## Heat-killed versus live E. coli: metabolites in mouse bone marrow-derived macrophages at 18 h

Wild-type mouse bone marrow-derived macrophages were given 13C-labelled E. coli for 18 hours, either heat-killed or alive. Live bacteria carry viability-associated signals that provoke a stronger inflammatory response. Killed bacteria are richer in cyclic AMP, which sustains the macrophage AMP pool, so that AMP-activated kinase is activated and mTORC1 restrained.

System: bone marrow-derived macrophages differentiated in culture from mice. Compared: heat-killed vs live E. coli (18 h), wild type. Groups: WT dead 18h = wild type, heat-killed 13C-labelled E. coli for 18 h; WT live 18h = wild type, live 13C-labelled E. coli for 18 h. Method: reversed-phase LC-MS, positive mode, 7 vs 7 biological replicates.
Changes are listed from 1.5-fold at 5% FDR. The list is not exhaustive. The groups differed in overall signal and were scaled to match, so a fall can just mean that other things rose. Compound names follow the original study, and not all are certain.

Of 58 compounds compared, 6 were higher and 5 lower in “WT dead 18h” than in “WT live 18h”.

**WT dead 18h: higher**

| compound | factor | same direction in | q |
| --- | --- | --- | --- |
| Spermidine | 2.2-fold | 7/7 | 0.004 |
| 5-Hydroxyisouric acid | 2-fold | 7/7 | 0.004 |
| Spermine | 1.9-fold | 7/7 | 0.03 |
| Asparagine | 1.6-fold | 7/7 | 0.007 |
| CAR 2:0 | 1.5-fold | 7/7 | 0.0009 |
| Glutamine | 1.5-fold | 7/7 | 0.004 |

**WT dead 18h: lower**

| metabolite | factor | same direction in | q |
| --- | --- | --- | --- |
| Adenine | 3.4-fold | 7/7 | 0.0009 |
| Putrescine | 2.2-fold | 7/7 | 0.0009 |
| Allantoic acid | 1.9-fold | 7/7 | 0.001 |
| Picolinic acid | 1.6-fold | 7/7 | 0.006 |
| Ornithine | 1.6-fold | 7/7 | 0.004 |

Cells given dead bacteria have more spermidine and spermine and less putrescine, ornithine and adenine. Unexposed macrophages resemble the heat-killed side even more strongly, so much of this contrast reflects a stronger metabolic response to live bacteria, not something unique to dead ones.